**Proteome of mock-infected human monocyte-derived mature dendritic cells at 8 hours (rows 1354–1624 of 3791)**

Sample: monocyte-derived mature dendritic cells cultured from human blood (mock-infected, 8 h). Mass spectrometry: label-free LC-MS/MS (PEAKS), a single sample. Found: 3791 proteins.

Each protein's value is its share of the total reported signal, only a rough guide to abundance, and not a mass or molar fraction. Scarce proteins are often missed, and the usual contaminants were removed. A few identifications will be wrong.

1354. GNB4, Guanine nucleotide-binding protein subunit beta-4 [92 ppm]
1355. PLD3, 5'-3' exonuclease PLD3 [92 ppm]
1356. SEC23B, Protein transport protein Sec23B [92 ppm]
1357. IARS2, Isoleucine--tRNA ligase, mitochondrial [92 ppm]
1358. RAB5A, Ras-related protein Rab-5A [92 ppm]
1359. BTF3L4, Transcription factor BTF3 homolog 4 [92 ppm]
1360. DDX23, Probable ATP-dependent RNA helicase DDX23 [91 ppm]
1361. PCYOX1, Prenylcysteine oxidase 1 [91 ppm]
1362. ARF6, ADP-ribosylation factor 6 [91 ppm]
1363. DDRGK1, DDRGK domain-containing protein 1 [91 ppm]
1364. EEA1, Early endosome antigen 1 [91 ppm]
1365. NUFIP2, FMR1-interacting protein NUFIP2 [91 ppm]
1366. ASAP1, Arf-GAP with SH3 domain ANK repeat and PH domain-containing protein 1 [91 ppm]
1367. MINK1, Misshapen-like kinase 1 [90 ppm]
1368. PPP1R14B, Protein phosphatase 1 regulatory subunit 14B [90 ppm]
1369. EMC1, ER membrane protein complex subunit 1 [90 ppm]
1370. CIAO1, Probable cytosolic iron-sulfur protein assembly protein CIAO1 [90 ppm]
1371. MYO9B, Unconventional myosin-IXb [90 ppm]
1372. DDX42, ATP-dependent RNA helicase DDX42 [90 ppm]
1373. EIF3H, Eukaryotic translation initiation factor 3 subunit H [90 ppm]
1374. MAGT1, Dolichyl-diphosphooligosaccharide--protein glycosyltransferase subunit MAGT1 [90 ppm]
1375. MGST3, Glutathione S-transferase 3, mitochondrial [89 ppm]
1376. HMOX2, Heme oxygenase 2 [89 ppm]
1377. ARHGEF7, Rho guanine nucleotide exchange factor 7 [89 ppm]
1378. NOMO3, BOS complex subunit NOMO3 [89 ppm]
1379. STOML2, Stomatin-like protein 2 mitochondrial [89 ppm]
1380. PIR, Pirin [89 ppm]
1381. PTGES2, Prostaglandin E synthase 2 [88 ppm]
1382. GIMAP4, GTPase IMAP family member 4 [88 ppm]
1383. DYNLT1, Dynein light chain Tctex-type 1 [88 ppm]
1384. UCHL3, Ubiquitin carboxyl-terminal hydrolase isozyme L3 [88 ppm]
1385. TKFC, Triokinase/FMN cyclase [88 ppm]
1386. KPNA2, Importin subunit alpha-1 [87 ppm]
1387. PGM1, Phosphoglucomutase-1 [87 ppm]
1388. OSGEP, tRNA N6-adenosine threonylcarbamoyltransferase [87 ppm]
1389. RPA3, Replication protein A 14 kDa subunit [87 ppm]
1390. GNE, Bifunctional UDP-N-acetylglucosamine 2-epimerase/N-acetylmannosamine kinase [86 ppm]
1391. PDCL3, Phosducin-like protein 3 [86 ppm]
1392. FAF2, FAS-associated factor 2 [86 ppm]
1393. TRADD, Tumor necrosis factor receptor type 1-associated DEATH domain protein [86 ppm]
1394. SRP54, Signal recognition particle subunit SRP54 [86 ppm]
1395. TAF15, TATA-binding protein-associated factor 2N [86 ppm]
1396. ATP13A1, Endoplasmic reticulum transmembrane helix translocase [86 ppm]
1397. RABEPK, Rab9 effector protein with kelch motifs [86 ppm]
1398. EML2, Echinoderm microtubule-associated protein-like 2 [86 ppm]
1399. XPO1, Exportin-1 [85 ppm]
1400. POLDIP3, Polymerase delta-interacting protein 3 [85 ppm]
1401. SLC35A4, SLC35A4 upstream open reading frame protein [85 ppm]
1402. PPM1F, Protein phosphatase 1F [85 ppm]
1403. UBQLN1, Ubiquilin-1 [85 ppm]
1404. TBCA, Tubulin-specific chaperone A [85 ppm]
1405. CARM1, Histone-arginine methyltransferase CARM1 [85 ppm]
1406. TMED5, Transmembrane emp24 domain-containing protein 5 [85 ppm]
1407. IAH1, Isoamyl acetate-hydrolyzing esterase 1 homolog [85 ppm]
1408. DOCK8, Dedicator of cytokinesis protein 8 [84 ppm]
1409. SYPL1, Synaptophysin-like protein 1 [84 ppm]
1410. DPP9, Dipeptidyl peptidase 9 [84 ppm]
1411. ACTR10, Actin-related protein 10 [84 ppm]
1412. WDFY1, WD repeat and FYVE domain-containing protein 1 [84 ppm]
1413. CAB39, Calcium-binding protein 39 [83 ppm]
1414. PNPO, Pyridoxine-5'-phosphate oxidase [83 ppm]
1415. SNRNP40, U5 small nuclear ribonucleoprotein 40 kDa protein [83 ppm]
1416. NPTN, Neuroplastin [83 ppm]
1417. TM9SF4, Transmembrane 9 superfamily member [83 ppm]
1418. TRAPPC3, Trafficking protein particle complex subunit 3 [83 ppm]
1419. GOLGA5, Golgin subfamily A member 5 [83 ppm]
1420. OGFR, Opioid growth factor receptor [83 ppm]
1421. ADRM1, Proteasomal ubiquitin receptor ADRM1 [83 ppm]
1422. IRGQ, Immunity-related GTPase family Q protein [83 ppm]
1423. NCLN, BOS complex subunit NCLN [82 ppm]
1424. SEC23IP, SEC23-interacting protein [82 ppm]
1425. WDFY4, WD repeat- and FYVE domain-containing protein 4 [82 ppm]
1426. ACTR1B, Beta-centractin [82 ppm]
1427. SEMA7A, Semaphorin-7A [82 ppm]
1428. ISOC1, Isochorismatase domain-containing protein 1 [82 ppm]
1429. FAM98B, Protein FAM98B [82 ppm]
1430. NAA10, N-alpha-acetyltransferase 10 [82 ppm]
1431. CHCHD2, Coiled-coil-helix-coiled-coil-helix domain-containing protein 2 [82 ppm]
1432. C17orf62, Essential for reactive oxygen species protein [82 ppm]
1433. MAP1S, Microtubule-associated protein 1S [82 ppm]
1434. ADA, Adenosine deaminase [82 ppm]
1435. DAPP1, Dual adapter for phosphotyrosine and 3-phosphotyrosine and 3-phosphoinositide [81 ppm]
1436. RHEB, GTP-binding protein Rheb [81 ppm]
1437. YKT6, Synaptobrevin homolog YKT6 [81 ppm]
1438. PSPC1, Paraspeckle component 1 [81 ppm]
1439. SPPL2A, Signal peptide peptidase-like 2A [81 ppm]
1440. RIPK2, Receptor-interacting serine/threonine-protein kinase 2 [81 ppm]
1441. CHP1, Calcineurin B homologous protein 1 [81 ppm]
1442. SF3A2, Splicing factor 3A subunit 2 [81 ppm]
1443. PPP4C, Serine/threonine-protein phosphatase 4 catalytic subunit [81 ppm]
1444. PGRMC2, Membrane-associated progesterone receptor component 2 [81 ppm]
1445. MSMO1, Methylsterol monooxygenase 1 [81 ppm]
1446. PFDN5, Prefoldin subunit 5 [81 ppm]
1447. EIF1AX, Eukaryotic translation initiation factor 1A, X-chromosomal [80 ppm]
1448. SLK, STE20-like serine/threonine-protein kinase [80 ppm]
1449. NQO1, NAD(P)H dehydrogenase [quinone] 1 [80 ppm]
1450. OSBP, Oxysterol-binding protein 1 [80 ppm]
1451. PKN1, Serine/threonine-protein kinase N1 [80 ppm]
1452. PDCD1LG2, Programmed cell death 1 ligand 2 [80 ppm]
1453. RAD23A, UV excision repair protein RAD23 homolog A [79 ppm]
1454. RPS6KA1, Ribosomal protein S6 kinase [79 ppm]
1455. HCFC1, Host cell factor 1 [79 ppm]
1456. MAN2A1, Alpha-mannosidase 2 [79 ppm]
1457. CYTH1, Cytohesin-1 [79 ppm]
1458. FAHD1, Oxaloacetate tautomerase FAHD1, mitochondrial [79 ppm]
1459. PRPS1L1, Ribose-phosphate pyrophosphokinase 3 [79 ppm]
1460. PPIL3, Peptidyl-prolyl cis-trans isomerase [79 ppm]
1461. RBM39, RNA-binding protein 39 [78 ppm]
1462. USP15, Ubiquitin carboxyl-terminal hydrolase 15 [78 ppm]
1463. PECAM1, Platelet endothelial cell adhesion molecule [78 ppm]
1464. ENSA, Alpha-endosulfine [78 ppm]
1465. SORT1, Sortilin [78 ppm]
1466. ACIN1, Apoptotic chromatin condensation inducer in the nucleus [78 ppm]
1467. SSR3, Translocon-associated protein subunit gamma [78 ppm]
1468. PLXNB2, Plexin-B2 [78 ppm]
1469. NFKBIE, NF-kappa-B inhibitor epsilon [77 ppm]
1470. GAK, Cyclin-G-associated kinase [77 ppm]
1471. OGT, UDP-N-acetylglucosamine--peptide N-acetylglucosaminyltransferase 110 kDa subunit [77 ppm]
1472. GRK2, Beta-adrenergic receptor kinase 1 [77 ppm]
1473. SULT1A1, Sulfotransferase 1A1 [77 ppm]
1474. RUVBL2, RuvB-like 2 [77 ppm]
1475. HLA-DMA, HLA class II histocompatibility antigen, DM alpha chain [77 ppm]
1476. TES, Testin [77 ppm]
1477. COPS6, COP9 signalosome complex subunit 6 [77 ppm]
1478. AGPAT3, 1-acyl-sn-glycerol-3-phosphate acyltransferase gamma [77 ppm]
1479. TOR1AIP2, Torsin-1A-interacting protein 2 [77 ppm]
1480. SDF2L1, Stromal cell-derived factor 2-like protein 1 [77 ppm]
1481. RABGGTA, Geranylgeranyl transferase type-2 subunit alpha [76 ppm]
1482. DPP7, Dipeptidyl peptidase 2 [76 ppm]
1483. APPL1, DCC-interacting protein 13-alpha [76 ppm]
1484. PLOD3, Multifunctional procollagen lysine hydroxylase and glycosyltransferase LH3 [76 ppm]
1485. RAB6C, Ras-related protein Rab-6C [76 ppm]
1486. IRF5, Interferon regulatory factor 5 [76 ppm]
1487. NAP1L4, Nucleosome assembly protein 1-like 4 [76 ppm]
1488. SKIC8, Superkiller complex protein 8 [76 ppm]
1489. TXNDC12, Thioredoxin domain-containing protein 12 [76 ppm]
1490. SNX9, Sorting nexin-9 [76 ppm]
1491. CAMK2D, Calcium/calmodulin-dependent protein kinase (CaM kinase) II delta isoform CRA_e [76 ppm]
1492. USP7, Ubiquitin carboxyl-terminal hydrolase 7 [75 ppm]
1493. PAIP1, Polyadenylate-binding protein-interacting protein 1 [75 ppm]
1494. CUTA, Protein CutA [75 ppm]
1495. SRPRA, Signal recognition particle receptor subunit alpha [75 ppm]
1496. SHMT2, Serine hydroxymethyltransferase, mitochondrial [75 ppm]
1497. STX4, Syntaxin-4 [75 ppm]
1498. SLC25A20, Mitochondrial carnitine/acylcarnitine carrier protein [75 ppm]
1499. NDUFA5, NADH dehydrogenase [ubiquinone] 1 alpha subcomplex subunit 5 [75 ppm]
1500. MYO1E, Unconventional myosin-Ie [75 ppm]
1501. PPM1G, Protein phosphatase 1G [75 ppm]
1502. PREB, Guanine nucleotide-exchange factor SEC12 [75 ppm]
1503. TBL2, Transducin beta-like protein 2 [75 ppm]
1504. VPS18, Vacuolar protein sorting-associated protein 18 homolog [75 ppm]
1505. LAD1, Ladinin-1 [75 ppm]
1506. TMEM33, Transmembrane protein 33 [75 ppm]
1507. SLAMF7, SLAM family member 7 [75 ppm]
1508. DIABLO, Diablo IAP-binding mitochondrial protein [75 ppm]
1509. CARS, Cysteine--tRNA ligase cytoplasmic [74 ppm]
1510. GLA, Alpha-galactosidase A [74 ppm]
1511. VPS11, Vacuolar protein sorting-associated protein 11 homolog [74 ppm]
1512. BRK1, Protein BRICK1 [74 ppm]
1513. DLGAP4, Disks large-associated protein 4 [74 ppm]
1514. C4BPA, C4b-binding protein alpha chain [73 ppm]
1515. P4HA1, Prolyl 4-hydroxylase subunit alpha-1 [73 ppm]
1516. UBA7, Ubiquitin-like modifier-activating enzyme 7 [73 ppm]
1517. OSTM1, Osteopetrosis-associated transmembrane protein 1 [73 ppm]
1518. PDCD5, Programmed cell death protein 5 [73 ppm]
1519. UBQLN2, Ubiquilin-2 [73 ppm]
1520. C11orf54, Ester hydrolase C11orf54 [73 ppm]
1521. HDAC2, Histone deacetylase 2 [73 ppm]
1522. TANK, TRAF family member-associated NF-kappa-B activator [73 ppm]
1523. EPPK1, Epiplakin [73 ppm]
1524. STAM, Signal transducing adapter molecule 1 [73 ppm]
1525. GLRX3, Glutaredoxin-3 [73 ppm]
1526. GSDMD, Gasdermin domain containing 1 isoform CRA_d [73 ppm]
1527. PML, Protein PML [72 ppm]
1528. BROX, BRO1 domain-containing protein BROX [72 ppm]
1529. EIF2A, Eukaryotic translation initiation factor 2A [72 ppm]
1530. ACBD3, Golgi resident protein GCP60 [72 ppm]
1531. SLC27A1, Long-chain fatty acid transport protein 1 [72 ppm]
1532. PTPRJ, Receptor-type tyrosine-protein phosphatase eta [72 ppm]
1533. RGS10, Regulator of G-protein signaling 10 [72 ppm]
1534. CASP1, Caspase [72 ppm]
1535. GMPPA, Mannose-1-phosphate guanylyltransferase regulatory subunit alpha [71 ppm]
1536. PARP4, Protein mono-ADP-ribosyltransferase PARP4 [71 ppm]
1537. SNX11, Sorting nexin-11 [71 ppm]
1538. FGR, Tyrosine-protein kinase Fgr [71 ppm]
1539. MBNL1, Muscleblind-like protein 1 [71 ppm]
1540. PADI2, Protein-arginine deiminase type-2 [71 ppm]
1541. ACE, Angiotensin-converting enzyme [71 ppm]
1542. TAOK3, Serine/threonine-protein kinase TAO3 [71 ppm]
1543. NUBP1, Cytosolic Fe-S cluster assembly factor NUBP1 [71 ppm]
1544. GMPS, GMP synthase [glutamine-hydrolyzing] [71 ppm]
1545. HINT2, Adenosine 5'-monophosphoramidase HINT2 [71 ppm]
1546. ASPH, Aspartyl/asparaginyl beta-hydroxylase [70 ppm]
1547. MTHFD1, C-1-tetrahydrofolate synthase, cytoplasmic [70 ppm]
1548. BCL2L1, Bcl-2-like protein 1 [70 ppm]
1549. RALA, Ras-related protein Ral-A [70 ppm]
1550. ISOC2, Isochorismatase domain-containing protein 2 [70 ppm]
1551. PSMB5, Proteasome subunit beta type-5 [70 ppm]
1552. PSMD7, 26S proteasome non-ATPase regulatory subunit 7 [70 ppm]
1553. PRPF40A, Pre-mRNA-processing factor 40 homolog A [70 ppm]
1554. ABHD16A, Phosphatidylserine lipase ABHD16A [70 ppm]
1555. COPS5, COP9 signalosome complex subunit 5 [70 ppm]
1556. RPL9, Large ribosomal subunit protein uL6 [70 ppm]
1557. PGP, Glycerol-3-phosphate phosphatase [70 ppm]
1558. PPP1R2, Protein phosphatase inhibitor 2 [69 ppm]
1559. KCNAB2, Voltage-gated potassium channel subunit beta-2 [69 ppm]
1560. EPN1, Epsin-1 [69 ppm]
1561. MAGOH, Protein mago nashi homolog [69 ppm]
1562. COA6, Cytochrome c oxidase assembly factor 6 homolog [69 ppm]
1563. HEBP2, Heme-binding protein 2 [69 ppm]
1564. RRAGA, Ras-related GTP-binding protein A [69 ppm]
1565. CIAPIN1, Anamorsin [69 ppm]
1566. SYNPO, Synaptopodin [69 ppm]
1567. SLC25A35, Solute carrier family 25 member 35 [69 ppm]
1568. EIF4G2, Eukaryotic translation initiation factor 4 gamma 2 [69 ppm]
1569. SKAP2, Src kinase-associated phosphoprotein 2 [69 ppm]
1570. CRYBG1, Beta/gamma crystallin domain-containing protein 1 [69 ppm]
1571. PIK3R1, Phosphatidylinositol 3-kinase regulatory subunit alpha [69 ppm]
1572. ISCU, Iron-sulfur cluster assembly enzyme ISCU [69 ppm]
1573. NDUFV2, NADH dehydrogenase [ubiquinone] flavoprotein 2, mitochondrial [69 ppm]
1574. LUC7L2, Putative RNA-binding protein Luc7-like 2 [69 ppm]
1575. PPP6R1, Serine/threonine-protein phosphatase 6 regulatory subunit 1 [68 ppm]
1576. NDUFV1, NADH dehydrogenase [ubiquinone] flavoprotein 1, mitochondrial [68 ppm]
1577. SBDS, Ribosome maturation protein SBDS [68 ppm]
1578. UBA3, NEDD8-activating enzyme E1 catalytic subunit [68 ppm]
1579. HVCN1, Voltage-gated hydrogen channel 1 [68 ppm]
1580. AP3D1, AP-3 complex subunit delta-1 [68 ppm]
1581. PTPN12, Tyrosine-protein phosphatase non-receptor type 12 [68 ppm]
1582. LETM1, Mitochondrial proton/calcium exchanger protein [68 ppm]
1583. ALDH4A1, Delta-1-pyrroline-5-carboxylate dehydrogenase, mitochondrial [68 ppm]
1584. FNTA, Protein farnesyltransferase/geranylgeranyltransferase type-1 subunit alpha [68 ppm]
1585. RELA, RELA protein [68 ppm]
1586. RSL1D1, Ribosomal L1 domain-containing protein 1 [68 ppm]
1587. GSTZ1, Maleylacetoacetate isomerase [67 ppm]
1588. PRRC1, Protein PRRC1 [67 ppm]
1589. XRN2, 5'-3' exoribonuclease 2 [67 ppm]
1590. NCSTN, Nicastrin [67 ppm]
1591. FKBP8, Peptidyl-prolyl cis-trans isomerase FKBP8 [67 ppm]
1592. PSME3, Proteasome activator complex subunit 3 [67 ppm]
1593. PFDN6, Prefoldin subunit 6 [67 ppm]
1594. MTSS1, Protein MTSS 1 [67 ppm]
1595. ACOT13, Acyl-coenzyme A thioesterase 13 [67 ppm]
1596. NDE1, Nuclear distribution protein nudE homolog 1 [66 ppm]
1597. ARIH1, E3 ubiquitin-protein ligase ARIH1 [66 ppm]
1598. BRCC3, Lys-63-specific deubiquitinase BRCC36 [66 ppm]
1599. RAB4B, Ras-related protein Rab-4B [66 ppm]
1600. MRPL39, Large ribosomal subunit protein mL39 [66 ppm]
1601. RELB, Transcription factor RelB [66 ppm]
1602. FIS1, Mitochondrial fission 1 protein [66 ppm]
1603. MAPK14, Mitogen-activated protein kinase 14 [66 ppm]
1604. NHERF1, Na(+)/H(+) exchange regulatory cofactor NHE-RF1 [66 ppm]
1605. LAMTOR2, Ragulator complex protein LAMTOR2 [66 ppm]
1606. NMI, N-myc-interactor [65 ppm]
1607. DNAJB1, DnaJ homolog subfamily B member 1 [65 ppm]
1608. EEF1E1, Eukaryotic translation elongation factor 1 epsilon-1 [65 ppm]
1609. LPCAT1, Lysophosphatidylcholine acyltransferase 1 [65 ppm]
1610. AUH, Methylglutaconyl-CoA hydratase, mitochondrial [65 ppm]
1611. PPP4R3A, Serine/threonine-protein phosphatase 4 regulatory subunit 3A [65 ppm]
1612. VPS28, Vacuolar protein sorting-associated protein 28 homolog [65 ppm]
1613. ARPC5L, Actin-related protein 2/3 complex subunit 5-like protein [65 ppm]
1614. MSRA, Mitochondrial peptide methionine sulfoxide reductase [65 ppm]
1615. PANK4, 4'-phosphopantetheine phosphatase [65 ppm]
1616. ECHDC1, Ethylmalonyl-CoA decarboxylase [65 ppm]
1617. TST, Thiosulfate sulfurtransferase [65 ppm]
1618. PFDN1, Prefoldin subunit 1 [65 ppm]
1619. EDC4, Enhancer of mRNA-decapping protein 4 [64 ppm]
1620. CCDC6, Coiled-coil domain-containing protein 6 [64 ppm]
1621. SEPT11, Septin 11 isoform CRA_b [64 ppm]
1622. SPART, Spartin [64 ppm]
1623. CCDC88A, Girdin [64 ppm]
1624. NRDC, Nardilysin [64 ppm]